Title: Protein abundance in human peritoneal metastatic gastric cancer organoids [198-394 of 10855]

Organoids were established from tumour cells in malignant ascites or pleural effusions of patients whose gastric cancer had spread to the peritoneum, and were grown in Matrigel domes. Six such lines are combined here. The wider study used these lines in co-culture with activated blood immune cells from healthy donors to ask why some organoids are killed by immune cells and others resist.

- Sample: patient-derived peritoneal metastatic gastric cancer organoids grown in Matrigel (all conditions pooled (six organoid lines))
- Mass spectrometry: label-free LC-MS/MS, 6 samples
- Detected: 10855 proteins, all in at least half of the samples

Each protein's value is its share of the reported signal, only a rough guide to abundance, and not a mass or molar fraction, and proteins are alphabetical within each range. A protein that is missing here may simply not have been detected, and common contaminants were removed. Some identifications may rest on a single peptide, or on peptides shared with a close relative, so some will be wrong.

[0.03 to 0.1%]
- ACO2 – Aconitate hydratase, mitochondrial
- AK2 – Adenylate kinase 2, mitochondrial
- AKR1B10 – Aldo-keto reductase family 1 member B10
- AKR1C3 – Aldo-keto reductase family 1 member C3
- AKR1D1 – Aldo-keto reductase family 1 member D1
- ALDH18A1 – Delta-1-pyrroline-5-carboxylate synthase
- ALDH2 – Aldehyde dehydrogenase, mitochondrial
- ALYREF – THO complex subunit 4
- ANP32B – Acidic leucine-rich nuclear phosphoprotein 32 family member B
- ANXA11 – Annexin A11
- ANXA3 – Annexin A3
- ANXA5 – Annexin A5
- ARF4 – ADP-ribosylation factor 4
- ARHGDIA – Rho GDP-dissociation inhibitor 1
- ARPC3 – Actin-related protein 2/3 complex subunit 3
- ARPC4 – Actin-related protein 2/3 complex subunit 4
- ATP2A2 – Sarcoplasmic/endoplasmic reticulum calcium ATPase 2
- ATP5F1C – ATP synthase F(1) complex subunit gamma, mitochondrial
- ATP5F1D – ATP synthase F(1) complex subunit delta, mitochondrial
- ATP5PD – ATP synthase peripheral stalk subunit d, mitochondrial
- ATP5PO – ATP synthase peripheral stalk subunit OSCP, mitochondrial
- CA2 – Carbonic anhydrase 2
- CAP1 – Adenylyl cyclase-associated protein 1
- CAPZA1 – F-actin-capping protein subunit alpha-1
- CAPZB – F-actin-capping protein subunit beta
- CCT3 – T-complex protein 1 subunit gamma
- CCT4 – T-complex protein 1 subunit delta
- CCT5 – T-complex protein 1 subunit epsilon
- CCT7 – T-complex protein 1 subunit eta
- CCT8 – T-complex protein 1 subunit theta
- CFAP74 – Cilia- and flagella-associated protein 74
- CMPK1 – UMP-CMP kinase
- CNPY2 – Protein canopy homolog 2
- COX4I1 – Cytochrome c oxidase subunit 4 isoform 1, mitochondrial
- COX5A – Cytochrome c oxidase subunit 5A, mitochondrial
- COX6C – Cytochrome c oxidase subunit 6C
- CS – Citrate synthase, mitochondrial
- CSTB – Cystatin-B
- CYC1 – Cytochrome c1, heme protein, mitochondrial
- DDOST – Dolichyl-diphosphooligosaccharide--protein glycosyltransferase 48 kDa subunit
- DDX21 – Nucleolar RNA helicase 2
- DDX39B – Spliceosome RNA helicase DDX39B
- DDX46 – Probable ATP-dependent RNA helicase DDX46
- DDX5 – Probable ATP-dependent RNA helicase DDX5
- DHX9 – ATP-dependent RNA helicase A
- DLST – Dihydrolipoyllysine-residue succinyltransferase component of 2-oxoglutarate dehydrogenase complex, mitochondrial
- DPYSL2 – Dihydropyrimidinase-related protein 2
- DSTN – Destrin
- EEF1B2 – Elongation factor 1-beta
- EEF1D – Elongation factor 1-delta
- EEF1G – Elongation factor 1-gamma
- EIF2S3 – Eukaryotic translation initiation factor 2 subunit 3
- EIF4G1 – Eukaryotic translation initiation factor 4 gamma 1
- EPCAM – Epithelial cell adhesion molecule
- ERP29 – Endoplasmic reticulum resident protein 29
- ERP44 – Endoplasmic reticulum resident protein 44
- ETFA – Electron transfer flavoprotein subunit alpha, mitochondrial
- EWSR1 – RNA-binding protein EWS
- FASN – Fatty acid synthase
- FAT3 – Protocadherin Fat 3
- FBL – rRNA 2'-O-methyltransferase fibrillarin
- FH – Fumarate hydratase, mitochondrial
- FLNB – Filamin-B
- FSCN1 – Fascin
- G3BP1 – Ras GTPase-activating protein-binding protein 1
- G6PD – Glucose-6-phosphate 1-dehydrogenase
- GANAB – Neutral alpha-glucosidase AB
- GDI2 – Rab GDP dissociation inhibitor beta
- GLUD1 – Glutamate dehydrogenase 1, mitochondrial
- GMDS – GDP-mannose 4,6 dehydratase
- GNAI2 – Guanine nucleotide-binding protein G(i) subunit alpha-2
- GNB2 – Guanine nucleotide-binding protein G(I)/G(S)/G(T) subunit beta-2
- GPX2 – Glutathione peroxidase 2
- H2AC21 – Histone H2A type 2-B
- HADHA – Trifunctional enzyme subunit alpha, mitochondrial
- HADHB – Trifunctional enzyme subunit beta, mitochondrial
- HINT1 – Adenosine 5'-monophosphoramidase HINT1
- HLA-A – HLA class I histocompatibility antigen, A alpha chain
- HLA-C – HLA class I histocompatibility antigen, C alpha chain
- HM13 – Signal peptide peptidase
- HMGB1 – High mobility group protein B1
- HNRNPAB – Heterogeneous nuclear ribonucleoprotein A/B
- HNRNPF – Heterogeneous nuclear ribonucleoprotein F
- HNRNPH1 – Heterogeneous nuclear ribonucleoprotein H
- HNRNPL – Heterogeneous nuclear ribonucleoprotein L
- HNRNPLL – Heterogeneous nuclear ribonucleoprotein L-like
- HSD17B10 – 3-hydroxyacyl-CoA dehydrogenase type-2
- HSPG2 – Basement membrane-specific heparan sulfate proteoglycan core protein
- IDH1 – Isocitrate dehydrogenase [NADP] cytoplasmic
- ILF2 – Interleukin enhancer-binding factor 2
- ILF3 – Interleukin enhancer-binding factor 3
- ITGB1 – Integrin beta-1
- JUP – Junction plakoglobin
- KATNAL2 – Katanin p60 ATPase-containing subunit A-like 2
- KHDRBS1 – KH domain-containing, RNA-binding, signal transduction-associated protein 1
- KIF20B – Kinesin-like protein KIF20B
- KRT20 – Keratin, type I cytoskeletal 20
- LAMA3 – Laminin subunit alpha-3
- LAMP1 – Lysosome-associated membrane glycoprotein 1
- LASP1 – LIM and SH3 domain protein 1
- LDHB – L-lactate dehydrogenase B chain
- LMAN2 – Vesicular integral-membrane protein VIP36
- LMNB1 – Lamin-B1
- LRPPRC – Leucine-rich PPR motif-containing protein, mitochondrial
- MAOB – Amine oxidase [flavin-containing] B
- MDH1 – Malate dehydrogenase, cytoplasmic
- MGST1 – Microsomal glutathione S-transferase 1
- MVP – Major vault protein
- MYH14 – Myosin-14
- MYL12A/MYL12B – Myosin regulatory light chain 12A
- MYOF – Myoferlin
- NME2 – Nucleoside diphosphate kinase B
- PA2G4 – Proliferation-associated protein 2G4
- PCBP2 – Poly(rC)-binding protein 2
- PCNA – Proliferating cell nuclear antigen
- PEBP1 – Phosphatidylethanolamine-binding protein 1
- PGRMC1 – Membrane-associated progesterone receptor component 1
- PHB1 – Prohibitin 1
- PHB2 – Prohibitin-2
- PLS1 – Plastin-1
- PPA1 – Inorganic pyrophosphatase
- PRDX3 – Thioredoxin-dependent peroxide reductase, mitochondrial
- PRDX5 – Peroxiredoxin-5, mitochondrial
- PRKDC – DNA-dependent protein kinase catalytic subunit
- PRPF19 – Pre-mRNA-processing factor 19
- PSMA1 – Proteasome subunit alpha type-1
- PSME1 – Proteasome activator complex subunit 1
- PTGES3 – Prostaglandin E synthase 3
- PYGB – Glycogen phosphorylase, brain form
- RAB10 – Ras-related protein Rab-10
- RAB5C – Ras-related protein Rab-5C
- RAB7A – Ras-related protein Rab-7a
- RAC1 – Ras-related C3 botulinum toxin substrate 1
- RACK1 – Small ribosomal subunit protein RACK1
- RALA – Ras-related protein Ral-A
- RALY – RNA-binding protein Raly
- RBBP7 – Histone-binding protein RBBP7
- RBMX – RNA-binding motif protein, X chromosome
- RCC1 – Regulator of chromosome condensation
- RHOC – Rho-related GTP-binding protein RhoC
- RPL11 – Large ribosomal subunit protein uL5
- RPL17 – Large ribosomal subunit protein uL22
- RPL21 – Large ribosomal subunit protein eL21
- RPL23 – Large ribosomal subunit protein uL14
- RPL23A – Large ribosomal subunit protein uL23
- RPL31 – Large ribosomal subunit protein eL31
- RPL32 – Large ribosomal subunit protein eL32
- RPL36AL – Ribosomal protein eL42-like
- RPL38 – Large ribosomal subunit protein eL38
- RPL5 – Large ribosomal subunit protein uL18
- RPL9 – Large ribosomal subunit protein uL6
- RPLP0 – Large ribosomal subunit protein uL10
- RPN1 – Dolichyl-diphosphooligosaccharide--protein glycosyltransferase subunit 1
- RPS10 – Small ribosomal subunit protein eS10
- RPS12 – Small ribosomal subunit protein eS12
- RPS14 – Small ribosomal subunit protein uS11
- RPS20 – Small ribosomal subunit protein uS10
- RPS23 – Small ribosomal subunit protein uS12
- RPS24 – Small ribosomal subunit protein eS24
- RPS27L – Ribosomal protein eS27-like
- RPS28 – Small ribosomal subunit protein eS28
- RPS7 – Small ribosomal subunit protein eS7
- S100A10 – Protein S100-A10
- SAR1A – Small COPII coat GTPase SAR1A
- SCP2 – Sterol carrier protein 2
- SERPINB1 – Leukocyte elastase inhibitor
- SET – Protein SET
- SH3BGRL3 – SH3 domain-binding glutamic acid-rich-like protein 3
- SHMT2 – Serine hydroxymethyltransferase, mitochondrial
- SNRPB – Small nuclear ribonucleoprotein-associated proteins B and B'
- SNRPD3 – Small nuclear ribonucleoprotein Sm D3
- SNRPE – Small nuclear ribonucleoprotein E
- SPTAN1 – Spectrin alpha chain, non-erythrocytic 1
- SRSF2 – Serine/arginine-rich splicing factor 2
- SRSF6 – Serine/arginine-rich splicing factor 6
- SRSF7 – Serine/arginine-rich splicing factor 7
- SSBP1 – Single-stranded DNA-binding protein, mitochondrial
- SSR1 – Translocon-associated protein subunit alpha
- STIP1 – Stress-induced-phosphoprotein 1
- SYNCRIP – Heterogeneous nuclear ribonucleoprotein Q
- TALDO1 – Transaldolase
- TMED10 – Transmembrane emp24 domain-containing protein 10
- TMED2 – Transmembrane emp24 domain-containing protein 2
- TMED9 – Transmembrane emp24 domain-containing protein 9
- TMPO
- TPM4 – Tropomyosin alpha-4 chain
- TSPAN8 – Tetraspanin-8
- TST – Thiosulfate sulfurtransferase
- TXNRD1 – Thioredoxin reductase 1, cytoplasmic
- UGT1A6 – UDP-glucuronosyltransferase 1A6
- UQCRC1 – Cytochrome b-c1 complex subunit 1, mitochondrial
- UQCRFS1 – Cytochrome b-c1 complex subunit Rieske, mitochondrial
- VCP – Transitional endoplasmic reticulum ATPase
- VDAC3 – Non-selective voltage-gated ion channel VDAC3
- XRCC5 – X-ray repair cross-complementing protein 5
- XRCC6 – X-ray repair cross-complementing protein 6
- YWHAG – 14-3-3 protein gamma